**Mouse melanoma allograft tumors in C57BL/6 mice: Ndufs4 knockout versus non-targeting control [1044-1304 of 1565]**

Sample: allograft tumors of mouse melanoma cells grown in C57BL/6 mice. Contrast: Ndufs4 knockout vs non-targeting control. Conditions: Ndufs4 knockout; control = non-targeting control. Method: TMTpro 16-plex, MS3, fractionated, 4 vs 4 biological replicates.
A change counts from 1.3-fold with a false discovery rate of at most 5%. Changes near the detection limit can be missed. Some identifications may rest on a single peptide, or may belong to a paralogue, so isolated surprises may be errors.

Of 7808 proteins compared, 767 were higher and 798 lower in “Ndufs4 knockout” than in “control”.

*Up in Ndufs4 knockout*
gene_name	protein_id	fold_change	same_direction_in
Trmt6	Q8CE96	1.4-fold	4/4
Acad9	Q8JZN5	1.4-fold	4/4
Sirt5	Q8K2C6	1.4-fold	4/4
Vps51	Q3UVL4	1.4-fold	4/4
Nnt	Q61941	1.4-fold	4/4
Adcy4	Q91WF3	1.4-fold	4/4
Agpat5	Q9D1E8	1.4-fold	4/4
Tom1l2	Q5SRX1	1.4-fold	4/4
Map2k6	P70236	1.4-fold	4/4
Fahd1	Q8R0F8	1.4-fold	4/4
Cmtr1	Q9DBC3	1.4-fold	4/4
Rab34	Q64008	1.4-fold	4/4
Gcdh	Q60759	1.4-fold	4/4
Lrpprc	Q6PB66	1.4-fold	4/4
Fhod1	Q6P9Q4	1.4-fold	4/4
Dcun1d2	Q8BZJ7	1.4-fold	4/4
Rbms3	Q8BWL5	1.4-fold	4/4
Tp53	P02340	1.4-fold	4/4
Ngdn	Q9DB96	1.4-fold	4/4
Rpp40	Q8R1F9	1.4-fold	4/4
Xrcc3	Q9CXE6	1.4-fold	4/4
Rfx7	F8VPJ6	1.4-fold	4/4
Samd9l	Q69Z37	1.4-fold	4/4
Actb	P60710	1.4-fold	4/4
Tmem55a	Tmem55a	1.4-fold	4/4
Dnajb4	Q9D832	1.4-fold	4/4
Rpusd4	Q9CWX4	1.4-fold	4/4
Fancb	Q5XJY6	1.4-fold	4/4
Znf593	Q9DB42	1.4-fold	4/4
Ankfy1	Q810B6	1.4-fold	4/4
Trnt1	Q8K1J6	1.4-fold	4/4
Rcc2	Q8BK67	1.4-fold	4/4
Yars	Yars	1.4-fold	4/4
Suclg2	Q9Z2I8	1.4-fold	4/4
Rpusd2	Q149F1	1.4-fold	4/4
Yif1b	Q9CX30	1.4-fold	4/4
Cmas	Q99KK2	1.4-fold	4/4
Zfp292	Q9Z2U2	1.4-fold	4/4
Mcm9	Q2KHI9	1.4-fold	4/4
Fbxo3	Q9DC63	1.4-fold	4/4
Akap8	Q9DBR0	1.4-fold	4/4
Ranbp10	Q6VN19	1.4-fold	4/4
Nbea	Q9EPN1	1.4-fold	4/4
Pafah1b1	P63005	1.4-fold	4/4
Atp5c1	Atp5c1	1.4-fold	4/4
Npm3	Q9CPP0	1.4-fold	4/4
Ttc37	Ttc37	1.4-fold	4/4
Eif3j1	Q3UGC7	1.4-fold	4/4
Nop58	Q6DFW4	1.4-fold	4/4
Klhl25	Q8R2P1	1.4-fold	4/4
Bahcc1	Q3UHR0	1.4-fold	4/4
Clcn6	O35454	1.4-fold	4/4
Retsat	Q64FW2	1.4-fold	4/4
Slirp	Q9D8T7	1.4-fold	4/4
Znf319	Q9ERR8	1.4-fold	4/4
Man2b1	O09159	1.4-fold	4/4
Cav2	Q9WVC3	1.4-fold	4/4
Tob1	Q61471	1.4-fold	4/4
Arrb2	Q91YI4	1.4-fold	4/4
Park7	Q99LX0	1.4-fold	4/4
Wdr75	Q3U821	1.4-fold	4/4
Plekha5	Plekha5	1.4-fold	4/4
Rrp12	Q6P5B0	1.4-fold	4/4
Gmds	Q8K0C9	1.4-fold	4/4
Nr3c1	P06537	1.4-fold	4/4
Mfn2	Q80U63	1.4-fold	4/4
Hmgb3	O54879	1.4-fold	4/4
44260	44260	1.4-fold	4/4
Cluh	Q5SW19	1.4-fold	4/4
Rsbn1	Q80T69	1.4-fold	4/4
Dhx57	Q6P5D3	1.4-fold	4/4
Usp38	Q8BW70	1.4-fold	4/4
Purb	O35295	1.4-fold	4/4
Dynll2	Q9D0M5	1.4-fold	4/4
Nob1	Q8BW10	1.4-fold	4/4
Brms1l	Q3U1T3	1.4-fold	4/4
Ublcp1	Q8BGR9	1.4-fold	4/4
Gpatch4	Q3TFK5	1.4-fold	4/4
Tars	Tars	1.4-fold	4/4
Mettl14	Q3UIK4	1.4-fold	4/4
Rasa1	Rasa1	1.4-fold	4/4
Ubl5	Q9EPV8	1.4-fold	4/4
Sdha	Q8K2B3	1.4-fold	4/4
Spry4	Q9WTP2	1.4-fold	4/4
Capn15	Q9JLG8	1.4-fold	4/4
Esd	Q9R0P3	1.4-fold	4/4
Trit1	Q80UN9	1.4-fold	4/4
Tbc1d13	Q8R3D1	1.4-fold	4/4
Akap1	O08715	1.4-fold	4/4
Wdr59	Q8C0M0	1.3-fold	4/4
Ahcyl1	Q80SW1	1.3-fold	4/4
Acaa2	Q8BWT1	1.3-fold	4/4
Taf1b	P97358	1.3-fold	4/4
Xpa	Q64267	1.3-fold	4/4
Parp2	O88554	1.3-fold	4/4
Unk	Q8BL48	1.3-fold	4/4
Supt4h1a	P63271	1.3-fold	4/4
Ttk	P35761	1.3-fold	4/4
Slc9a3r1	Slc9a3r1	1.3-fold	4/4
Gtf2ird1	Q9JI57	1.3-fold	4/4
Cox7c	P17665	1.3-fold	4/4
Tefm	Q5SSK3	1.3-fold	4/4
Mat2b	Q99LB6	1.3-fold	4/4
Rngtt	O55236	1.3-fold	4/4
Pdha1	P35486	1.3-fold	4/4
Dnase2	P56542	1.3-fold	4/4
Mblac2	Q8BL86	1.3-fold	4/4
Tpx2	A2APB8	1.3-fold	4/4
Ccnd2	P30280	1.3-fold	4/4
Acp6	Q8BP40	1.3-fold	4/4
Ctc1	Q5SUQ9	1.3-fold	4/4
Ahdc1	Q6PAL7	1.3-fold	4/4
Kdm5a	Q3UXZ9	1.3-fold	4/4
Hspa9	P38647	1.3-fold	4/4
Manba	Q8K2I4	1.3-fold	4/4
Snapc4	Q8BP86	1.3-fold	4/4
Galt	Q03249	1.3-fold	4/4
Lig4	Q8BTF7	1.3-fold	4/4
Tmem11	Q8BK08	1.3-fold	4/4
Znf516	Q7TSH3	1.3-fold	4/4
Lrba	Q9ESE1	1.3-fold	4/4
Fnbp4	Q6ZQ03	1.3-fold	4/4
Fbxo38	Q8BMI0	1.3-fold	4/4
Ttc33	Q9D6K7	1.3-fold	4/4
Sfxn3	Q91V61	1.3-fold	4/4
Trub1	Q8C0D0	1.3-fold	4/4
Echs1	Q8BH95	1.3-fold	4/4
Ptcd2	Q8R3K3	1.3-fold	4/4
Prpf4	Q9DAW6	1.3-fold	4/4
Top1	Q04750	1.3-fold	4/4
Fkbp4	P30416	1.3-fold	4/4

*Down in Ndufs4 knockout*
gene_name	accession	fold_change	same_direction_in
Micall1	Q8BGT6	1.4-fold	4/4
Arrdc1	Q99KN1	1.4-fold	4/4
Clstn1	Q9EPL2	1.4-fold	4/4
Pcgf1	Q8R023	1.4-fold	4/4
Ttc12	Q8BW49	1.4-fold	4/4
Lphn2	Lphn2	1.4-fold	4/4
Ap4m1	Q9JKC7	1.4-fold	4/4
Zwint	Q9CQU5	1.4-fold	4/4
Pygl	Q9ET01	1.4-fold	4/4
Rsrp1	Q3UC65	1.4-fold	4/4
CS060	CS060	1.4-fold	4/4
Nrbp1	Q99J45	1.4-fold	4/4
Tmcc2	Q80W04	1.4-fold	4/4
Gak	Q99KY4	1.4-fold	4/4
Pdcl	Q9DBX2	1.4-fold	4/4
Fis1	Q9CQ92	1.4-fold	4/4
Snap47	Q8R570	1.4-fold	4/4
Ddx3y	Q62095	1.4-fold	4/4
Stx18	Q8VDS8	1.4-fold	4/4
Pkn3	Q8K045	1.4-fold	4/4
Aifm1	Q9Z0X1	1.4-fold	4/4
Igfbp3	P47878	1.4-fold	4/4
Dstyk	Q6XUX1	1.4-fold	4/4
Galnt12	Q8BGT9	1.4-fold	4/4
Upf3b	Upf3b	1.4-fold	4/4
Adck2	Q6NSR3	1.4-fold	4/4
Eif2s3x	Q9Z0N1	1.4-fold	4/4
Arf5	P84084	1.4-fold	4/4
Atp6v0a2	P15920	1.4-fold	4/4
Angpt2	O35608	1.4-fold	4/4
Edem2	Q8BJT9	1.4-fold	4/4
Tpst2	O88856	1.4-fold	4/4
Prex1	Q69ZK0	1.4-fold	4/4
Usp6nl	Q80XC3	1.4-fold	4/4
Fn1	P11276	1.4-fold	4/4
Eci2	Q9WUR2	1.4-fold	4/4
Trmt2a	Q8BNV1	1.4-fold	4/4
Rnf41	Q8BH75	1.4-fold	4/4
Zfx	P17012	1.4-fold	4/4
Bace2	Q9JL18	1.4-fold	4/4
Acox1	Q9R0H0	1.4-fold	4/4
Cd36	Q08857	1.4-fold	4/4
Uck2	Q99PM9	1.4-fold	4/4
Arhgap39	P59281	1.4-fold	4/4
Rap1gap	A2ALS5	1.4-fold	4/4
Sil1	Q9EPK6	1.4-fold	4/4
Rpl36	P47964	1.4-fold	4/4
Syne2	Q6ZWQ0	1.4-fold	4/4
Psen1	P49769	1.4-fold	4/4
Aldh16a1	Q571I9	1.4-fold	4/4
Nab1	Q61122	1.4-fold	4/4
Dnajb11	Q99KV1	1.4-fold	4/4
Mfsd10	Q9D2V8	1.4-fold	4/4
Card14	Q99KF0	1.4-fold	4/4
Ogdhl	Ogdhl	1.4-fold	4/4
Camkk1	Q8VBY2	1.4-fold	4/4
Ap3s2	Q8BSZ2	1.4-fold	4/4
Galns	Q571E4	1.4-fold	4/4
Adck4	Adck4	1.4-fold	4/4
Fam20b	Q8VCS3	1.4-fold	4/4
Inadl	Inadl	1.4-fold	4/4
Card9	A2AIV8	1.4-fold	4/4
Tusc5	Tusc5	1.4-fold	4/4
Prrc2b	Q7TPM1	1.4-fold	4/4
Pign	Q9R1S3	1.4-fold	4/4
Adam9	Q61072	1.4-fold	4/4
Nin	Q61043	1.4-fold	4/4
Zhx1	P70121	1.4-fold	4/4
Elmsan1	Elmsan1	1.4-fold	4/4
Edem3	Q2HXL6	1.4-fold	4/4
Atp6v1a	P50516	1.4-fold	4/4
Hspb8	Q9JK92	1.4-fold	4/4
Tagln2	Q9WVA4	1.4-fold	4/4
Qsox2	Q3TMX7	1.4-fold	4/4
Rpl23	P62830	1.4-fold	4/4
Por	P37040	1.4-fold	4/4
Tstd2	Q3U269	1.4-fold	4/4
Rnf149	Q3U2C5	1.4-fold	4/4
Limch1	Q3UH68	1.4-fold	4/4
Camkk2	Q8C078	1.4-fold	4/4
Casp6	O08738	1.4-fold	4/4
Arf6	P62331	1.4-fold	4/4
Rab38	Q8QZZ8	1.4-fold	4/4
Bhlhe40	O35185	1.4-fold	4/4
Trim27	Q62158	1.4-fold	4/4
Soat1	Q61263	1.4-fold	4/4
Golga7	Q91W53	1.4-fold	4/4
Gtf2a1	Q99PM3	1.4-fold	4/4
Bsg	P18572	1.4-fold	4/4
Txndc16	Q7TN22	1.4-fold	4/4
Chpf2	Chpf2	1.4-fold	4/4
Gm2a	Q60648	1.4-fold	4/4
Dtymk	P97930	1.4-fold	4/4
Nptn	P97300	1.4-fold	4/4
Fryl	Fryl	1.4-fold	4/4
Sun1	Q9D666	1.4-fold	4/4
Yipf6	Q8BR70	1.4-fold	4/4
Tmed9	Q99KF1	1.4-fold	4/4
Isca2	Q9DCB8	1.4-fold	4/4
Parvb	Q9ES46	1.4-fold	4/4
Nr2f2	P43135	1.4-fold	4/4
Steap4	Q923B6	1.4-fold	4/4
Myh9	Q8VDD5	1.4-fold	4/4
Lin9	Q8C735	1.4-fold	4/4
Man2b2	O54782	1.4-fold	4/4
Lamtor1	Q9CQ22	1.4-fold	4/4
Megf8	P60882	1.4-fold	4/4
Coq4	Q8BGB8	1.4-fold	4/4
Ankrd13c	Q3UX43	1.4-fold	4/4
Cers6	Q8C172	1.4-fold	4/4
Gm6768	Gm6768	1.4-fold	4/4
Ltv1	Q6NSQ7	1.4-fold	4/4
Cntln	A2AM05	1.4-fold	4/4
Ndufa1	O35683	1.4-fold	4/4
Rcn2	Q8BP92	1.4-fold	4/4
Hfe	P70387	1.4-fold	4/4
Inpp4a	Q9EPW0	1.4-fold	4/4
Cops7a	Q9CZ04	1.4-fold	4/4
Dok1	P97465	1.4-fold	4/4
Coq6	Q8R1S0	1.4-fold	4/4
Gpx8	Q9D7B7	1.4-fold	4/4
Prph	P15331	1.4-fold	4/4
Ppfibp2	O35711	1.4-fold	4/4
Mettl9	Q9EPL4	1.4-fold	4/4
Pomk	Q3TUA9	1.4-fold	4/4
Pole	Q9WVF7	1.4-fold	4/4
Atp6v1d	P57746	1.4-fold	4/4
Wsb1	O54927	1.4-fold	4/4
Golga3	P55937	1.4-fold	4/4
Ttc7b	E9Q6P5	1.4-fold	4/4